Title: Putative hemin transport system permease protein HrtB (hrtB) in Staphylococcus aureus

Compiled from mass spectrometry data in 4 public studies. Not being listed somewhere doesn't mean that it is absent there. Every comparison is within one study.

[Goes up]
* Staphylococcus aureus cultures exposed to acidic DMEM; pknB deletion vs wild type: 1.5x (n=4)

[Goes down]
* S. aureus Newman cultured in TSB; crizotinib (0.5x MIC, 2 h) vs untreated: 1.6x (n=3)
* Staphylococcus aureus USA300 Lac (JE2) cells; 6 µM L15 (5 h) vs DMSO: 23x (n=4)
* Staphylococcus aureus JE2 (MRSA) cultures grown on agar; growth on bovine serum vs growth on BHI: quantified only in BHI (n=5)
* Staphylococcus aureus JE2 (MRSA) cultures grown on agar; growth in milk vs growth on BHI: quantified only in BHI (n=5)